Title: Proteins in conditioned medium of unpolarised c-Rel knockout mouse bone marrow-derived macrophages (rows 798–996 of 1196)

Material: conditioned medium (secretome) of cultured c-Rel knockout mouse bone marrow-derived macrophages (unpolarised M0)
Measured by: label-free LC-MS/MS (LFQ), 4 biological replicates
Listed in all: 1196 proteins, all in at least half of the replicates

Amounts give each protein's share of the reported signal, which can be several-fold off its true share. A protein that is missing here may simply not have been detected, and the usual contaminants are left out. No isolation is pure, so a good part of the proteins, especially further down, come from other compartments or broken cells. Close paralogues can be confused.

Gene name	Description	Abundance (ppm)	Seen in	Known location
Rps24	Small ribosomal subunit protein eS24	51	4/4	cytoplasm and nucleus
Fn1	Fibronectin	51	4/4	secreted and extracellular space
FRRS1	Ferric-chelate reductase 1	51	4/4	membrane
Ppp5c	Serine/threonine-protein phosphatase 5	51	4/4	nucleus and cytoplasm
Casp3	Caspase-3	51	4/4	cytoplasm
Eif2s2	Eukaryotic translation initiation factor 2 subunit 2	51	4/4	cytoplasm and cytosol
Pmm2	Phosphomannomutase 2	51	3/4	cytoplasm
Myg1	MYG1 exonuclease	51	3/4	nucleus and nucleoplasm
Ybx3	Y-box-binding protein 3	50	4/4	cytoplasm and nucleus
Fkbp4	Peptidyl-prolyl cis-trans isomerase FKBP4	50	4/4	cytoplasm and cytosol
Tuba4a	Tubulin alpha-4A chain	50	4/4	cytoplasm and cytoskeleton
Wdr5	WD repeat-containing protein 5	50	4/4	nucleus
Rpl35	Large ribosomal subunit protein uL29	49	3/4	cytoplasm
Anxa6	Annexin A6	49	4/4	cytoplasm and melanosome
Ewsr1	RNA-binding protein EWS	49	3/4	nucleus and cytoplasm
Gcsh	Glycine cleavage system H protein, mitochondrial	49	4/4	mitochondrion
Cad	Multifunctional protein CAD	49	4/4	cytoplasm and nucleus
Ruvbl2	RuvB-like 2	48	4/4	nucleus and nucleoplasm
Plaa	Phospholipase A-2-activating protein	48	4/4	nucleus and cytoplasm
Zbtb8os	Protein archease	48	4/4	
Eif4b	Eukaryotic translation initiation factor 4B	48	3/4	
Hpgds	Hematopoietic prostaglandin D synthase	48	3/4	cytoplasm
Psmd9	26S proteasome non-ATPase regulatory subunit 9	47	4/4	
Cdk6	Cyclin-dependent kinase 6	47	3/4	cytoplasm and nucleus
Prkaca	cAMP-dependent protein kinase catalytic subunit alpha	47	3/4	cytoplasm and cell membrane
Ptgr2	Prostaglandin reductase 2	47	4/4	cytoplasm
Snx12	Sorting nexin-12	47	4/4	membrane
Ncf2	Neutrophil cytosol factor 2	47	4/4	cytoplasm
Abi1	Abl interactor 1	47	4/4	cytoplasm and nucleus
Enoph1	Enolase-phosphatase E1	46	4/4	cytoplasm and nucleus
Shmt2	Serine hydroxymethyltransferase, mitochondrial	46	4/4	mitochondrion and cytoplasm
Tnpo1	Transportin-1	45	4/4	cytoplasm and nucleus
Hmgn2	Non-histone chromosomal protein HMG-17	45	3/4	nucleus and cytoplasm
Cpa4	Carboxypeptidase A4	45	2/4	secreted
Ide	Insulin-degrading enzyme	45	3/4	cytoplasm and cytosol
Rab5c	Ras-related protein Rab-5C	45	4/4	cell membrane and early endosome membrane
Gsta3	Glutathione S-transferase A3	44	3/4	cytoplasm
Rrbp1	Ribosome-binding protein 1	44	3/4	endoplasmic reticulum
Ppp1r7	Protein phosphatase 1 regulatory subunit 7	44	4/4	nucleus
Mcm7	DNA replication licensing factor MCM7	43	3/4	nucleus and chromosome
Snrpb/Snrpn	Small nuclear ribonucleoprotein-associated protein B	43	4/4	cytoplasm and cytosol
Plpbp	Pyridoxal phosphate homeostasis protein	43	4/4	
Spr	Sepiapterin reductase	43	3/4	cytoplasm
Acadl	Long-chain specific acyl-CoA dehydrogenase, mitochondrial	43	3/4	mitochondrion
Nedd8	Ubiquitin-like protein NEDD8	42	4/4	nucleus
Skic8	Superkiller complex protein 8	42	4/4	nucleus and cytoplasm
Hnrnpul1	Heterogeneous nuclear ribonucleoprotein U-like protein 1	42	3/4	nucleus
Tfrc	Transferrin receptor protein 1	42	4/4	cell membrane and melanosome
Ppp4c	Serine/threonine-protein phosphatase 4 catalytic subunit	42	3/4	cytoplasm and nucleus
Mapk3	Mitogen-activated protein kinase 3	42	3/4	cytoplasm and nucleus
Abce1	ATP-binding cassette sub-family E member 1	41	4/4	cytoplasm and mitochondrion
Ddx6	Probable ATP-dependent RNA helicase DDX6	41	3/4	cytoplasm and p-body
Chmp4b	Charged multivesicular body protein 4b	41	4/4	cytoplasm and cytosol
Ca13	Carbonic anhydrase 13	41	3/4	
Sdf2l1	Stromal cell-derived factor 2-like protein 1	41	3/4	endoplasmic reticulum
Hnrnpa0	Heterogeneous nuclear ribonucleoprotein A0	40	4/4	nucleus
Was	Actin nucleation-promoting factor WAS	40	3/4	cytoplasm and cytoskeleton
S100a13	Protein S100-A13	40	3/4	cytoplasm and secreted
Lgals9	Galectin-9	40	3/4	cytoplasm and nucleus
Pak2	Serine/threonine-protein kinase PAK 2	40	3/4	cytoplasm and nucleus
Mcm6	DNA replication licensing factor MCM6	40	4/4	nucleus and chromosome
Fyb1	FYN-binding protein 1	40	4/4	cytoplasm and nucleus
Raly	RNA-binding protein Raly	40	3/4	nucleus
Rps10	Small ribosomal subunit protein eS10	39	4/4	cytoplasm and nucleus
Paox	Peroxisomal N(1)-acetyl-spermine/spermidine oxidase	39	3/4	peroxisome and cytoplasm
Epb41l2	Band 4.1-like protein 2	39	3/4	cytoplasm and cytoskeleton
Ssrp1	FACT complex subunit SSRP1	39	4/4	nucleus and chromosome
Ppp3ca	Protein phosphatase 3 catalytic subunit alpha	39	3/4	cytoplasm and cell membrane
Hk1	Hexokinase-1	39	3/4	mitochondrion and cytoplasm
Sf3a1	Splicing factor 3A subunit 1	39	4/4	nucleus
Vps26b	Vacuolar protein sorting-associated protein 26B	39	3/4	cytoplasm and membrane
Ufm1	Ubiquitin-fold modifier 1	39	4/4	nucleus and cytoplasm
Sec23a	Protein transport protein Sec23A	39	4/4	cytoplasmic vesicle and copii-coated vesicle membrane
Qars1	Glutamine--tRNA ligase	39	3/4	cytoplasm and cytosol
C1qbp	Complement component 1 Q subcomponent-binding protein, mitochondrial	38	4/4	mitochondrion and nucleus
Ppih	Peptidyl-prolyl cis-trans isomerase H	38	3/4	nucleus and cytoplasm
Cmpk2	UMP-CMP kinase 2, mitochondrial	38	3/4	mitochondrion
Gba1	Lysosomal acid glucosylceramidase	38	3/4	lysosome
Ruvbl1	RuvB-like 1	38	3/4	nucleus and nucleoplasm
Sec31a	Protein transport protein Sec31A	38	4/4	cytoplasm and cytoplasmic vesicle
Fubp1	Far upstream element-binding protein 1	37	4/4	nucleus
Mthfd1	C-1-tetrahydrofolate synthase, cytoplasmic	37	3/4	cytoplasm
Mocos	Molybdenum cofactor sulfurase	37	3/4	
Tcea1	Transcription elongation factor A protein 1	37	4/4	nucleus
Cops4	COP9 signalosome complex subunit 4	37	4/4	cytoplasm and nucleus
Ssbp1	Single-stranded DNA-binding protein, mitochondrial	37	4/4	mitochondrion
Plekho2	Pleckstrin homology domain-containing family O member 2	36	3/4	
Ppa1	Inorganic pyrophosphatase	36	3/4	cytoplasm
Ufc1	Ubiquitin-fold modifier-conjugating enzyme 1	36	3/4	
Elob	Elongin-B	36	3/4	nucleus
Rragc	Ras-related GTP-binding protein C	36	3/4	cytoplasm and nucleus
Lpxn	Leupaxin	36	3/4	cytoplasm and cell junction
Phpt1	14 kDa phosphohistidine phosphatase	36	4/4	cytoplasm
Galk2	N-acetylgalactosamine kinase	36	3/4	
Srp14	Signal recognition particle 14 kDa protein	36	3/4	cytoplasm
Nhlrc3	NHL repeat-containing protein 3	36	4/4	
Snrnp70	U1 small nuclear ribonucleoprotein 70 kDa	36	4/4	nucleus and nucleoplasm
Cnpy2	Protein canopy homolog 2	36	4/4	endoplasmic reticulum
U2af2	Splicing factor U2AF 65 kDa subunit	35	3/4	nucleus
Capn2	Calpain-2 catalytic subunit	35	4/4	cytoplasm and cell membrane
Crlf3	Cytokine receptor-like factor 3	35	4/4	cytoplasm
Asns	Asparagine synthetase [glutamine-hydrolyzing]	35	4/4	
Me1	NADP-dependent malic enzyme	35	4/4	cytoplasm
Gnpda2	Glucosamine-6-phosphate deaminase 2	35	3/4	cytoplasm
Parp1	Poly [ADP-ribose] polymerase 1	35	3/4	chromosome and nucleus
Gm2a	Ganglioside GM2 activator	34	3/4	lysosome
Cd84	SLAM family member 5	34	4/4	cell membrane
Eftud2	116 kDa U5 small nuclear ribonucleoprotein component	34	3/4	nucleus
Eif5	Eukaryotic translation initiation factor 5	34	4/4	cytoplasm
Etf1	Eukaryotic peptide chain release factor subunit 1	34	4/4	cytoplasm
Col1a1	Collagen alpha-1(I) chain	34	4/4	secreted and extracellular space
Nipsnap3b	Protein NipSnap homolog 3B	33	4/4	cytoplasm and cytosol
Rtn3	Reticulon-3	33	3/4	endoplasmic reticulum and Golgi
Swap70	Switch-associated protein 70	33	4/4	cytoplasm and cell membrane
Ppp1cc	Serine/threonine-protein phosphatase PP1-gamma catalytic subunit	33	3/4	cytoplasm and nucleus
Txndc12	Thioredoxin domain-containing protein 12	33	3/4	endoplasmic reticulum
Map2k1	Dual specificity mitogen-activated protein kinase kinase 1	33	4/4	cytoplasm and cytoskeleton
Cd180	CD180 antigen	32	4/4	cell membrane
Copz1	Coatomer subunit zeta-1	32	4/4	cytoplasm and Golgi
Nsun2	RNA cytosine C(5)-methyltransferase NSUN2	32	4/4	nucleus and nucleolus
Rplp1	Large ribosomal subunit protein P1	32	3/4	
Smap	Small acidic protein	32	3/4	
Ifi30	Gamma-interferon-inducible lysosomal thiol reductase	32	3/4	secreted and lysosome
Lamp2	Lysosome-associated membrane glycoprotein 2	32	3/4	lysosome and endosome membrane
Vps4b	Vacuolar protein sorting-associated protein 4B	32	4/4	late endosome membrane
Csk	Tyrosine-protein kinase CSK	32	3/4	cytoplasm and cell membrane
Serpinb8	Serpin B8	32	4/4	cytoplasm
Gmppb	Mannose-1-phosphate guanylyltransferase catalytic subunit beta	32	3/4	cytoplasm
Ipo7	Importin-7	31	4/4	cytoplasm and nucleus
Srp9	Signal recognition particle 9 kDa protein	31	4/4	cytoplasm
Dnajb11	DnaJ homolog subfamily B member 11	31	4/4	endoplasmic reticulum
Acyp1	Acylphosphatase-1	31	3/4	
Cops3	COP9 signalosome complex subunit 3	31	4/4	cytoplasm and nucleus
Skp1	S-phase kinase-associated protein 1	31	4/4	
Arrb2	Beta-arrestin-2	30	4/4	cytoplasm and nucleus
Tardbp	TAR DNA-binding protein 43	30	3/4	nucleus and cytoplasm
Mcm3	DNA replication licensing factor MCM3	30	3/4	nucleus and chromosome
Ldhb	L-lactate dehydrogenase B chain	30	3/4	cytoplasm and mitochondrion
Sirpa	Tyrosine-protein phosphatase non-receptor type substrate 1	30	3/4	membrane
Denr	Density-regulated protein	30	3/4	cytoplasm
Ifi211	Interferon-activable protein 211	30	4/4	nucleus
Iah1	Isoamyl acetate-hydrolyzing esterase 1 homolog	30	3/4	
Rtcb	RNA-splicing ligase RtcB homolog	30	3/4	nucleus and cytoplasm
Rsu1	Ras suppressor protein 1	29	4/4	
Prcp	Lysosomal Pro-X carboxypeptidase	29	3/4	lysosome
Acat1	Acetyl-CoA acetyltransferase, mitochondrial	29	4/4	mitochondrion
Plbd1	Phospholipase B-like 1	29	4/4	lysosome
Gnb2	Guanine nucleotide-binding protein G(I)/G(S)/G(T) subunit beta-2	29	4/4	cytoplasm and perinuclear region
Hsd17b4	Peroxisomal multifunctional enzyme type 2	29	3/4	peroxisome
Smarcc2	SWI/SNF complex subunit SMARCC2	29	3/4	nucleus
Gsdma/Gsdma2	Gasdermin-A	29	4/4	cytoplasm and perinuclear region
Apobr	Apolipoprotein B receptor	29	3/4	cell membrane
Actr1b	Beta-centractin	29	4/4	cytoplasm and cytoskeleton
Gmds	GDP-mannose 4,6 dehydratase	29	3/4	
Ddx39a	ATP-dependent RNA helicase DDX39A	29	3/4	nucleus and cytoplasm
Rbmxl1/Rbmx	RNA binding motif protein, X-linked-like-1	28	4/4	nucleus
Psmd8	26S proteasome non-ATPase regulatory subunit 8	28	3/4	
Arhgap25	Rho GTPase-activating protein 25	28	4/4	
Ap2a1	AP-2 complex subunit alpha-1	28	4/4	cell membrane and membrane
Aimp2	Aminoacyl tRNA synthase complex-interacting multifunctional protein 2	28	3/4	cytoplasm and cytosol
Snx27	Sorting nexin-27	28	3/4	early endosome membrane and cytoplasm
Hmgn1	Non-histone chromosomal protein HMG-14	28	4/4	nucleus and cytoplasm
Ctps2	CTP synthase 2	28	3/4	
Cpped1	Serine/threonine-protein phosphatase CPPED1	28	4/4	cytoplasm
Cpq	Carboxypeptidase Q	28	4/4	endoplasmic reticulum and Golgi
Pcmt1	Protein-L-isoaspartate(D-aspartate) O-methyltransferase	28	4/4	cytoplasm and cytosol
Dync1li1	Cytoplasmic dynein 1 light intermediate chain 1	28	4/4	cytoplasm and chromosome
Eif5b	Eukaryotic translation initiation factor 5B	28	3/4	cytoplasm
Stxbp2	Syntaxin-binding protein 2	28	4/4	
Pdap1	28 kDa heat- and acid-stable phosphoprotein	28	3/4	
Ahcyl2	Putative adenosylhomocysteinase 3	27	4/4	cytoplasm and microsome
Ecpas	Proteasome adapter and scaffold protein ECM29	27	4/4	endoplasmic reticulum and endosome
Abracl	Costars family protein ABRACL	27	3/4	
Sms	Spermine synthase	27	3/4	
Mcm4	DNA replication licensing factor MCM4	27	3/4	nucleus and chromosome
Cul1	Cullin-1	27	4/4	
Hsd17b10	3-hydroxyacyl-CoA dehydrogenase type-2	27	3/4	mitochondrion
Manf	Mesencephalic astrocyte-derived neurotrophic factor	27	3/4	secreted and endoplasmic reticulum
Trnt1	CCA tRNA nucleotidyltransferase 1, mitochondrial	26	3/4	mitochondrion and cytoplasm
Tmod3	Tropomodulin-3	26	4/4	cytoplasm and cytoskeleton
Camk1	Calcium/calmodulin-dependent protein kinase type 1	26	3/4	cytoplasm and nucleus
Abhd14b	Putative protein-lysine deacylase ABHD14B	26	3/4	cytoplasm and nucleus
Arhgap1	Rho GTPase-activating protein 1	26	3/4	cytoplasm
Cd9	CD9 antigen	26	4/4	cell membrane and membrane
Nqo1	NAD(P)H dehydrogenase [quinone] 1	26	3/4	cytoplasm and cytosol
Crk	Adapter molecule crk	26	3/4	cytoplasm and cell membrane
Gmps	GMP synthase [glutamine-hydrolyzing]	25	3/4	cytoplasm and cytosol
Naa15	N-alpha-acetyltransferase 15, NatA auxiliary subunit	25	4/4	cytoplasm and nucleus
Sf3b1	Splicing factor 3B subunit 1	25	3/4	nucleus
Dhx15	ATP-dependent RNA helicase DHX15	25	3/4	nucleus and nucleolus
Prpf8	Pre-mRNA-processing-splicing factor 8	25	3/4	nucleus
Gfpt1	Glutamine--fructose-6-phosphate aminotransferase [isomerizing] 1	25	4/4	
Lsm3	U6 snRNA-associated Sm-like protein LSm3	25	4/4	nucleus
Dtd2	D-aminoacyl-tRNA deacylase 2	25	3/4	cytoplasm
Rbpj	Recombining binding protein suppressor of hairless	25	3/4	nucleus and cytoplasm
Nit1	Deaminated glutathione amidase	25	3/4	mitochondrion and cytoplasm
Gstp1	Glutathione S-transferase P 1	25	2/4	cytoplasm and mitochondrion
Eif3j1/Eif3j2	Eukaryotic translation initiation factor 3 subunit J-A	25	4/4	cytoplasm
Atg7	Ubiquitin-like modifier-activating enzyme ATG7	25	3/4	cytoplasm and preautophagosomal structure